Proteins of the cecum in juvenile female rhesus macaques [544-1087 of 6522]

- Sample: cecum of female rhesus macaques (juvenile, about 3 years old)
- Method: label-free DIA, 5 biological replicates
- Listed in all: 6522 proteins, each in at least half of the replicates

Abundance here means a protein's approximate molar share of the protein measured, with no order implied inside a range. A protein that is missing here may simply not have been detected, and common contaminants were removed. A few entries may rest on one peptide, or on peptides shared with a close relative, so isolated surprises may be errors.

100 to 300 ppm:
- A0A0H4LDQ5 – Immunglobulin light chain variable region
- A0A1D5Q082
- A0A1D5Q0T7
- A0A1D5Q3Z5
- A0A1D5Q585
- A0A1D5Q5I8
- A0A1D5Q9Z0
- A0A1D5QA62
- A0A1D5QB83
- A0A1D5QES7
- A0A1D5QFN7
- A0A1D5QKU8
- A0A1D5QL29
- A0A1D5QLQ2
- A0A1D5QMG1
- A0A1D5QMI0
- A0A1D5QQ28
- A0A1D5QU34
- A0A1D5R0K1
- A0A1D5R3V0
- A0A1D5R4Q7
- A0A1D5RBE4
- A0A1D5RED3
- A0A1D5RJI4
- ACADVL – Very long-chain specific acyl-CoA dehydrogenase, mitochondrial
- ACO1 – Cytoplasmic aconitate hydratase
- ACTR2 – Actin-related protein 2
- ANXA7 – Annexin
- AP3M2 – AP-3 complex subunit mu-2
- AP5S1 – Protein C20orf29
- APMAP – Adipocyte plasma membrane-associated protein
- ARHGDIB – Rho GDP dissociation inhibitor beta
- ARL6IP5 – PRA1 family protein
- ATIC – Bifunctional purine biosynthesis protein ATIC
- ATP5I – ATP synthase F(0) complex subunit e, mitochondrial
- ATP5PD – ATP synthase peripheral stalk subunit d
- ATP5PF – ATP synthase peripheral stalk subunit F6, mitochondrial
- B2M – Beta-2-microglobulin
- BANF1 – Barrier-to-autointegration factor
- BLVRA – Biliverdin reductase A
- CAP2 – Adenylyl cyclase-associated protein
- CAPG – Macrophage-capping protein
- CAPN2 – Calpain-2 catalytic subunit
- CAPN8 – calpain-2
- CAPZB – F-actin-capping protein subunit beta
- CAVIN2 – Caveolae associated protein 2
- CD44 – CD44 antigen
- COL18A1 – Collagen alpha-1(XVIII) chain isoform 2
- COPA – Coatomer subunit alpha
- COPB1 – Coatomer subunit beta
- CORO1A – Coronin
- CRIP1 – Cysteine-rich protein 1
- CTNND1 – Catenin delta 1
- CTSZ – Cathepsin Z
- CTTN – Src substrate cortactin
- CYB5A – Cytochrome b5
- CYC1 – Cytochrome c1, heme protein, mitochondrial
- DDX1 – ATP-dependent RNA helicase
- DHX9 – ATP-dependent RNA helicase A
- DNM2 – Dynamin-2
- DYNLL2 – Dynein light chain
- EGK_00311 – NADP-dependent oxidoreductase domain-containing protein
- EGK_04781 – Tensin-1
- EGK_05843 – Uncharacterized protein
- EGK_07364 – Stomatin
- EGK_08523 – Medium-chain acyl-CoA ligase ACSF2, mitochondrial
- EGK_09812 – Basigin
- EGK_11172 – Ig-like domain-containing protein
- EGK_11809 – Histidine-rich glycoprotein
- EGK_13264 – Carbonyl reductase (NADPH)
- EGK_14422 – Tubulin beta chain
- EGK_14818 – Ribosomal protein
- EGK_15420 – C1q domain-containing protein
- EGK_15656 – Large ribosomal subunit protein uL6
- EGK_16177 – Fibrinogen gamma chain
- EGK_17706 – Keratin, type II cytoskeletal 8
- EGK_19775 – hexokinase
- EGK_20077 – Caspase 7
- EGK_20210 – Enoyl-CoA hydratase, mitochondrial
- EGK_21185 – NAD(P) transhydrogenase, mitochondrial
- EGK_21465 – Large ribosomal subunit protein eL33
- EHD4 – EH domain containing 4
- EIF6 – Eukaryotic translation initiation factor 6
- ELAVL1 – ELAV-like protein
- EPX – Eosinophil peroxidase
- ESYT1 – Extended synaptotagmin-1
- F6SHW5
- F6SPT7
- F6Y7M3
- F7BKH1
- F7CVX1
- F7DV12
- F7FGC5
- F7FNK7 – 40S ribosomal protein S25
- F7GKI2
- F7GMQ6
- F7HS59 – Uncharacterized protein
- FASN – Fatty acid synthase
- FBL – Fibrillarin
- FBLN1 – Fibulin-1
- FBLN5 – Fibulin-5
- FGA – Fibrinogen alpha chain
- G6PD – Glucose-6-phosphate 1-dehydrogenase
- GDI1 – Rab GDP dissociation inhibitor
- GLO1 – Lactoylglutathione lyase
- GLRX – Glutaredoxin-1
- GNB1 – Guanine nucleotide-binding protein G(I)/G(S)/G(T) subunit beta-1
- GOT1 – Aspartate aminotransferase
- GPX2 – Glutathione peroxidase
- GTF3C4 – Ral transcription factor IIIC subunit 4
- H9H2M7
- H9H302 – Immunoglobulin lambda variable 3-9
- HARS2 – histidine--tRNA ligase
- HBQ1 – Hemoglobin subunit theta 1
- HECTD4 – HECT domain E3 ubiquitin protein ligase 4
- HNRNPA0 – Heterogeneous nuclear ribonucleoprotein A0
- HNRNPH3 – Heterogeneous nuclear ribonucleoprotein H3 isoform a
- HNRNPL – Heteroous nuclear ribonucleoprotein L
- HSD17B4 – Peroxisomal multifunctional enzyme type 2
- ILF3 – Interleukin enhancer binding factor 3
- KHSRP – Far upstream element-binding protein 2
- LMAN2 – Lectin, mannose binding 2
- LOC114669765 – Sulfotransferase
- LOC114669858 – Creatine kinase U-type, mitochondrial
- LOC696134 – Uncharacterized protein
- LOC719242 – Large ribosomal subunit protein eL20
- LRRC59 – Leucine-rich repeat-containing protein 59
- Mamu-B – MHC class I protein
- MAPK3 – Mitogen-activated protein kinase
- MAT2A – S-adenosylmethionine synthase
- NDUFV1 – NADH dehydrogenase [ubiquinone] flavoprotein 1, mitochondrial
- NDUFV2 – NADH dehydrogenase [ubiquinone] flavoprotein 2, mitochondrial
- NIT2 – Omega-amidase NIT2
- NONO – Non-POU domain-containing octamer-binding protein
- NPTN – Neuroplastin
- PA2G4 – Proliferation-associated protein 2G4
- PDLIM1 – PDZ and LIM domain 1
- PDLIM4 – PDZ and LIM domain protein 4
- PGLS – 6-phosphogluconolactonase
- PLP2 – Proteolipid protein 2
- PPP2R1A – Protein phosphatase 2 scaffold subunit Aalpha
- PRDX4 – thioredoxin-dependent peroxiredoxin
- PRKCSH – Glucosidase 2 subunit beta
- PRPH – Vimentin
- PSIP1 – PC4 and SFRS1-interacting protein
- PSMA4 – Proteasome subunit alpha type
- PTPA – Serine/threonine-protein phosphatase 2A activator
- RAB2A – small monomeric GTPase
- RAD23B – UV excision repair protein RAD23
- RALY – RALY heteroous nuclear ribonucleoprotein
- RFX2 – DNA-binding protein RFX2
- RPL10L – Ribosomal protein L10 like
- RPL13 – 60S ribosomal protein L13
- RPL23 – Large ribosomal subunit protein uL14
- RPL35 – Large ribosomal subunit protein uL29
- RPS11 – Small ribosomal subunit protein uS17
- RPS8 – 40S ribosomal protein S8
- RRAS – RAS related
- S100A4 – Protein S100
- S100P – S100 calcium binding protein P
- SAR1B – small monomeric GTPase
- SASH1 – SAM and SH3 domain-containing protein 1
- SEPTIN8 – Septin
- SEPTIN9 – Septin 9
- SERPINC1 – Antithrombin-III
- SLC25A10 – Mitochondrial dicarboxylate carrier
- SLC25A24 – Mitochondrial adenyl nucleotide antiporter SLC25A24
- SLC25A51 – Mitochondrial carrier triple repeat protein 1
- SNRPD2 – Small nuclear ribonucleoprotein Sm D2
- SPR – Sepiapterin reductase
- SPTAN1 – Spectrin alpha chain, non-erythrocytic 1
- SPTBN1 – Spectrin beta chain
- SRP9 – Signal recognition particle 9 kDa protein
- SRSF7 – Serine and arginine rich splicing factor 7
- SYNPO2 – Synaptopodin-2 isoform b
- SYPL1 – Synaptophysin like 1
- TMED10 – Transmembrane emp24 domain-containing protein 10
- TMEM43 – Transmembrane protein 43
- TRIM72 – RNA-binding protein FUS
- TRIOBP – TRIO and F-actin binding protein
- TWF1 – Twinfilin-1
- U2AF2 – Splicing factor U2AF subunit
- UBE2D3 – E2 ubiquitin-conjugating enzyme
- UGP2 – UTP--glucose-1-phosphate uridylyltransferase
- USMG5 – Up-regulated during skeletal muscle growth protein 5
- VIL1 – Villin-1
- VPS35 – Vacuolar protein sorting-associated protein 35
- WARS – Tryptophan--tRNA ligase, cytoplasmic

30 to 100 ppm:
- A0A0H4LVG4 – Immunglobulin light chain variable region
- A0A1D5Q0P6
- A0A1D5Q492
- A0A1D5Q4B0
- A0A1D5Q4K0
- A0A1D5Q686
- A0A1D5Q6B6 – Large ribosomal subunit protein eL24
- A0A1D5Q6M9
- A0A1D5Q7F7
- A0A1D5Q8W3
- A0A1D5Q938
- A0A1D5Q9M8
- A0A1D5QBF8
- A0A1D5QD61
- A0A1D5QD87
- A0A1D5QDE4
- A0A1D5QDY6
- A0A1D5QE69
- A0A1D5QEI2
- A0A1D5QFW7
- A0A1D5QIE6
- A0A1D5QK01
- A0A1D5QLC1
- A0A1D5QLM5
- A0A1D5QNC7
- A0A1D5QNZ4
- A0A1D5QPG0
- A0A1D5QQW6
- A0A1D5QSQ7
- A0A1D5QVL8
- A0A1D5QWZ3
- A0A1D5QZ96
- A0A1D5R0G7
- A0A1D5R0R4
- A0A1D5R0S2
- A0A1D5R1M9 – S-phase kinase-associated protein 1
- A0A1D5R605
- A0A1D5R708
- A0A1D5R907
- A0A1D5RBT1 – Chromosome 15 open reading frame 48
- A0A1D5RF77
- A0A1D5RGX4
- A0A1D5RIA2
- ABHD14B – Putative protein-lysine deacylase ABHD14B
- ACTN2 – F-actin cross-linking protein
- ACTR1A – Actin related protein 1A
- ADGRA1 – Adhesion G protein-coupled receptor A1
- AHNAK2 – Protein AHNAK2
- AHRR – Programmed cell death protein 6
- AKAP12 – A-kinase anchoring protein 12
- AKR1A1 – Aldo-keto reductase family 1 member A1
- ALDH1B1 – aldehyde dehydrogenase (NAD(+))
- ALDH6A1 – Methylmalonate-semialdehyde/malonate-semialdehyde dehydrogenase [acylating], mitochondrial
- ALDH9A1 – 4-trimethylaminobutyraldehyde dehydrogenase
- ALDOC – Fructose-bisphosphate aldolase
- AP2A1 – AP-2 complex subunit alpha
- APEX1 – DNA repair nuclease/redox regulator APEX1
- API5 – Apoptosis inhibitor 5
- ARHGAP30 – Rho GTPase activating protein 30
- ARHGAP31 – Rho GTPase activating protein 31
- ARHGDIA – Rho GDP-dissociation inhibitor 1
- ARL3 – ARF like GTPase 3
- ASAH1 – Acid ceramidase
- ATP2A2 – Calcium-transporting ATPase
- ATP2B4 – Calcium-transporting ATPase
- ATP5MJ – ATP synthase membrane subunit j
- ATP6V1A – V-type proton ATPase catalytic subunit A
- ATP6V1B2 – Vacuolar proton pump subunit B
- ATP8 – ATP synthase complex subunit 8
- BAG2 – BAG family molecular chaperone regulator 2
- BAX – Apoptosis regulator BAX
- BDH1 – D-beta-hydroxybutyrate dehydrogenase, mitochondrial
- CA1 – Carbonic anhydrase
- CACYBP – Calcyclin-binding protein
- CAMK2G – calcium/calmodulin-dependent protein kinase
- CAND1 – Cullin associated and neddylation dissociated 1
- CAST – Calpastatin
- CCT2 – T-complex protein 1 subunit beta
- CCT5 – T-complex protein 1 subunit epsilon
- CDA – Cytidine deaminase
- CDH17 – Cadherin-17
- CEPT1 – Choline/ethanolaminephosphotransferase 1
- CHD2 – Chromodomain helicase DNA binding protein 2
- CLDN3 – Claudin
- CLEC3B – C-type lectin domain family 3 member B
- CLIC4 – Chloride intracellular channel protein
- CNDP1 – Cytosolic non-specific dipeptidase
- CNN2 – Calponin
- CNN3 – Calponin
- COMT – Catechol O-methyltransferase
- CPNE8 – Copine 8
- CTNNB1 – Catenin beta-1
- CTSC – Dipeptidyl peptidase 1
- CYB5B – Cytochrome b5 type B
- DARS1 – Aspartate--tRNA ligase, cytoplasmic
- DAZAP1 – Cold-inducible RNA-binding protein
- DCTN2 – Dynactin subunit 2
- DDAH2 – DDAH family member 2, ADMA-independent
- DDB1 – DNA damage-binding protein 1
- DNAJB1 – DnaJ heat shock protein family (Hsp40) member B1
- DNM3 – Dynamin-3
- DUSP3 – Dual specificity protein phosphatase
- DYNLRB1 – Dynein light chain roadblock
- ECI1 – Enoyl-CoA delta isomerase 1, mitochondrial
- EGK_00189 – phosphopyruvate hydratase
- EGK_00310 – NADP-dependent oxidoreductase domain-containing protein
- EGK_01062 – Adenosylhomocysteinase
- EGK_01659 – Large ribosomal subunit protein eL36
- EGK_01687 – 40S ribosomal protein S25
- EGK_01923 – Cell surface A33 antigen
- EGK_03765 – Integrin alpha-7
- EGK_04078 – Leukotriene A(4) hydrolase
- EGK_05014 – Low molecular weight phosphotyrosine protein phosphatase
- EGK_06115 – Neuroblast differentiation-associated protein AHNAK
- EGK_06292 – 26S proteasome regulatory subunit 6A
- EGK_06529 – Tripeptidyl-peptidase 1
- EGK_07308 – Protein SET
- EGK_07498 – Endoplasmic reticulum resident protein 44
- EGK_07504 – Collagen alpha-1(XV) chain
- EGK_08060 – Mitochondrial 2-oxoglutarate/malate carrier protein
- EGK_09612 – HDGC
- EGK_09942 – Perilipin-4
- EGK_10612 – VWFD domain-containing protein
- EGK_11346 – Golgin B1
- EGK_11536 – ADP-ribosylation factor
- EGK_12054 – Coatomer subunit beta'
- EGK_12872 – Carboxylic ester hydrolase
- EGK_13050 – Estradiol 17-beta-dehydrogenase 2
- EGK_13229 – Brain-specific antigen PCP-4
- EGK_14010 – 26S proteasome regulatory subunit 7
- EGK_14450 – Desmoplakin
- EGK_14800 – High mobility group protein HMG-I/HMG-Y
- EGK_15354 – FERM domain-containing protein
- EGK_15956 – All-trans-retinol dehydrogenase [NAD(+)] ADH7
- EGK_16080 – Peptidyl-prolyl cis-trans isomerase
- EGK_18824 – Glutathione reductase
- EGK_19765 – small monomeric GTPase
- EGK_20887 – Lysosome-associated membrane glycoprotein 2
- EGK_20901 – E3 ubiquitin-protein ligase XIAP
- EGK_21454 – Immunoglobulin V-set domain-containing protein
- EIF3A – Eukaryotic translation initiation factor 3 subunit A
- EIF3F – Eukaryotic translation initiation factor 3 subunit F
- ERICH3 – Quinone oxidoreductase
- ETF1 – Eukaryotic peptide chain release factor subunit 1
- F11R – Junctional adhesion molecule A
- F6PTJ8
- F6QAX2 – Tubulin beta chain
- F6QL03
- F6QPG9
- F6RSH7
- F6VS17
- F6VZ47
- F6W0F3 – Large ribosomal subunit protein eL34
- F6WB73
- F6X8A9
- F6XR95
- F6YSK1 – Ig-like domain-containing protein
- F6Z6Q9
- F7AD80
- F7AUM4
- F7AZF0
- F7BC73 – 15-oxoprostaglandin 13-reductase
- F7BZB2
- F7EF31
- F7EFW1 – Ectonucleoside triphosphate diphosphohydrolase 1
- F7ESV5
- F7F0H8
- F7G702
- F7GF13
- F7GJL7
- F7GNS6
- F7GX08
- F7H2K5
- F7H3X5
- F7HAK4
- F7HAW1
- F7HEQ3
- F7HHF9 – 26S proteasome regulatory subunit 4
- FANCI – FA complementation group I
- FIS1 – Claudin
- FKBP1A – peptidylprolyl isomerase
- FKBP2 – peptidylprolyl isomerase
- FSCN1 – Fascin
- FUBP1 – Far upstream element-binding protein 1
- G7MLR3
- G7NEW8
- G7NSK0
- GALM – Aldose 1-epimerase
- GM2A – Ganglioside GM2 activator
- GMDS – GDP-mannose 4,6 dehydratase
- GOLPH3 – Golgi phosphoprotein 3
- GPD1L – Glycerol-3-phosphate dehydrogenase [NAD(+)]
- GPX1 – Glutathione peroxidase
- GSTK1 – Glutathione S-transferase kappa
- GTF2F2 – General transcription factor IIF subunit 2
- H1FX – Histone H1x
- HARS1 – Histidine--tRNA ligase, cytoplasmic
- HDAC1 – Histone deacetylase 1
- HDGF – Heparin binding growth factor
- HK2 – Hexokinase-2
- HM13 – Histocompatibility minor 13
- HNRNPF – Heterogeneous nuclear ribonucleoprotein F
- HP1BP3 – Heterochromatin protein 1-binding protein 3
- HSD17B11 – Estradiol 17-beta-dehydrogenase 11
- HSPA4 – Heat shock 70 kDa protein 4
- HSPA4L – Heat shock 70 kDa protein 4L
- HSPB8 – Heat shock protein beta-8
- HYOU1 – Hypoxia up-regulated protein 1
- IMMT – MICOS complex subunit MIC60
- ITGAL – Integrin alpha-L
- JUP – Junction plakoglobin
- KIF5B – Kinesin-like protein
- KPNB1 – Importin subunit beta-1
- KRAS – small monomeric GTPase
- LANCL1 – Glutathione S-transferase LANCL1
- LBR – Delta(14)-sterol reductase LBR
- LGALS17C – Galectin
- LIMS1 – LIM and senescent cell antigen-like-containing domain protein
- LIMS2 – LIM and senescent cell antigen-like-containing domain protein
- LIPA – Lipase
- LOC100427967 – Galectin
- LOC106992406 – pancreatic elastase II
- LOC705696 – Eukaryotic translation initiation factor 3 subunit C
- LOC711104 – RNA-binding protein Luc7-like
- LOC711174 – Large ribosomal subunit protein eL21
- LRPPRC – Leucine-rich PPR motif-containing protein, mitochondrial
- LSM3 – U6 snRNA-associated Sm-like protein LSm3
- LYPLA1 – Acyl-protein thioesterase 1
- MAL2 – Mal, T cell differentiation protein 2
- Mamu-A – MHC class I antigen
- MAOB – Amine oxidase
- MATR3 – Matrin-3
- ME2 – Malic enzyme
- MGST3 – Glutathione S-transferase 3, mitochondrial
- MPST – Sulfurtransferase
- MTCH2 – Mitochondrial carrier homolog 2
- MTHFD1 – C-1-tetrahydrofolate synthase, cytoplasmic
- MYL1 – Myosin light chain 1/3, skeletal muscle isoform
- MZB1 – Plasma cell-induced resident endoplasmic reticulum protein
- NAAA – N-acylethanolamine-hydrolyzing acid amidase
- NAPA – Alpha-soluble NSF attachment protein
- NARS1 – Asparagine--tRNA ligase, cytoplasmic
- NDUFA10 – NADH dehydrogenase [ubiquinone] 1 alpha subcomplex subunit 10, mitochondrial
- NDUFA13 – NADH dehydrogenase [ubiquinone] 1 alpha subcomplex subunit 13
- NDUFA2 – NADH dehydrogenase [ubiquinone] 1 alpha subcomplex subunit 2
- NDUFA4 – Cytochrome c oxidase subunit NDUFA4
- NDUFA5 – NADH dehydrogenase [ubiquinone] 1 alpha subcomplex subunit 5
- NDUFA9 – NADH dehydrogenase [ubiquinone] 1 alpha subcomplex subunit 9, mitochondrial
- NDUFB4 – NADH dehydrogenase [ubiquinone] 1 beta subcomplex subunit 4
- NDUFB8 – NADH dehydrogenase [ubiquinone] 1 beta subcomplex subunit 8, mitochondrial
- NDUFS2 – NADH dehydrogenase [ubiquinone] iron-sulfur protein 2, mitochondrial
- NDUFS5 – NADH dehydrogenase [ubiquinone] iron-sulfur protein 5
- NOC2L – NOC2 like nucleolar associated transcriptional repressor
- NPEPPS – Aminopeptidase
- NPHP3 – Nephrocystin-3
- NUDT3 – Small ribosomal subunit protein eS10
- NUTF2 – Nuclear transport factor 2
- OAT – Ornithine aminotransferase
- OGDH – 2-oxoglutarate dehydrogenase complex component E1
- ORM1 – Alpha-1-acid glycoprotein
- PABPC5 – Polyadenylate-binding protein 5
- PAFAH1B1 – Platelet-activating factor acetylhydrolase IB subunit alpha
- PAFAH1B3 – Platelet-activating factor acetylhydrolase IB subunit alpha1
- PALM2AKAP2 – PALM2 and AKAP2 fusion
- PARP6 – Pyruvate kinase
- PARVB – Parvin beta
- PCBD1 – Pterin-4-alpha-carbinolamine dehydratase
- PCNA – DNA sliding clamp PCNA
- PCYT1A – choline-phosphate cytidylyltransferase
- PDCD6IP – Programmed cell death 6-interacting protein
- PDLIM7 – PDZ and LIM domain protein 7
- PDXDC1 – Pyridoxal-dependent decarboxylase domain-containing protein 1
- PEPD – Xaa-Pro dipeptidase
- PGM1 – Phosphoglucomutase 1
- PGRMC2 – Membrane-associated progesterone receptor component 2
- PIEZO1 – Piezo type mechanosensitive ion channel component 1
- PLD3 – 5'-3' exonuclease PLD3
- PLG – Plasminogen
- PPA2 – Inorganic pyrophosphatase
- PPP1CB – Serine/threonine-protein phosphatase
- PRAF2 – PRA1 family protein
- PRG3 – Proteoglycan 3, pro eosinophil major basic protein 2
- PRKACB – cAMP-dependent protein kinase
- PRKDC – DNA-dependent protein kinase catalytic subunit
- PRPF19 – Pre-mRNA-processing factor 19
- PRPS1 – Ribose-phosphate pyrophosphokinase 1
- PSMA1 – Proteasome subunit alpha type
- PSMA3 – Proteasome subunit alpha type
- PSMA5 – Proteasome subunit alpha type
- PSMA7 – Proteasome subunit alpha type
- PSMB2 – Proteasome subunit beta
- PSMB4 – Proteasome subunit beta
- PSME2 – Proteasome activator complex subunit 2
- PTGIS – Prostacyclin synthase
- QARS1 – Glutamine--tRNA ligase
- RAB10 – small monomeric GTPase
- RAB21 – Ras-related protein Rab-21
- RAB5C – small monomeric GTPase
- RAP1A – small monomeric GTPase
- RBBP4 – RB binding protein 4, chromatin remodeling factor
- RBM8A – RNA-binding protein 8A
- RPL8 – Large ribosomal subunit protein uL2
- RPN2 – Dolichyl-diphosphooligosaccharide--protein glycosyltransferase subunit 2
- RRBP1 – Ribosome-binding protein 1
- RTN3 – Reticulon
- RTRAF – RNA transcription, translation and transport factor protein
- S100A16 – Protein S100
- SARS1 – Serine--tRNA ligase, cytoplasmic
- SDHB – Succinate dehydrogenase [ubiquinone] iron-sulfur subunit, mitochondrial
- SEC23B – Protein transport protein SEC23
- SEC31A – Protein transport protein Sec31A
- SEPTIN6 – Septin
- SERPINB9 – Serpin B9
- SERPING1 – Plasma protease C1 inhibitor
- SF3B3 – Splicing factor 3B subunit 3
- SFXN3 – Sidoreflexin
- SH3BP1 – SH3 domain binding protein 1
- SHMT2 – Serine hydroxymethyltransferase
- SLC12A2 – Solute carrier family 12 member 2
- SLC25A1 – Tricarboxylate transport protein, mitochondrial
- SLC9A3 – Sodium/hydrogen exchanger
- SNRPB – Small nuclear ribonucleoprotein-associated protein
- SNX3 – Sorting nexin-3
- SORBS3 – Vinexin
- SPCS2 – Signal peptidase complex subunit 2
- SSB – La ribonucleoprotein
- SSR1 – Translocon-associated protein subunit alpha
- SSRP1 – FACT complex subunit SSRP1
- SURF4 – Surfeit locus protein 4
- TENT2 – polynucleotide adenylyltransferase
- TF – Serotransferrin
- THBS4 – Thrombospondin-4
- THEM4 – Acyl-coenzyme A thioesterase THEM4
- TIMM13 – Mitochondrial import inner membrane translocase subunit
- TINAGL1 – Tubulointerstitial nephritis antigen-like isoform 1
- TM9SF3 – Transmembrane 9 superfamily member
- TMOD3 – Tropomodulin-3
- TMT1A – Thiol methyltransferase 1A
- TRIM28 – Transcription intermediary factor 1-beta
- TRIO – non-specific serine/threonine protein kinase
- TUBA4A – Tubulin alpha chain
- TXNDC17 – Thioredoxin domain-containing protein 17
- UBE2I – Ubiquitin conjugating enzyme E2 I
- UCHL1 – Ubiquitin carboxyl-terminal hydrolase
- UFM1 – Ubiquitin-fold modifier 1
- UPF2 – UPF2 regulator of nonsense mediated mRNA decay
- USP14 – Ubiquitin carboxyl-terminal hydrolase
- USP5 – Ubiquitin carboxyl-terminal hydrolase
- VAPA – Vesicle-associated membrane protein-associated protein A
- VARS1 – Valine--tRNA ligase
- VMA21 – Vacuolar ATPase assembly integral membrane protein VMA21
- VPS26A – VPS26, retromer complex component A
- VPS29 – Vacuolar protein sorting-associated protein 29
- VTN – Vitronectin
- VWA1 – von Willebrand factor A domain-containing protein 1
- VWA5A – von Willebrand factor A domain-containing protein 5A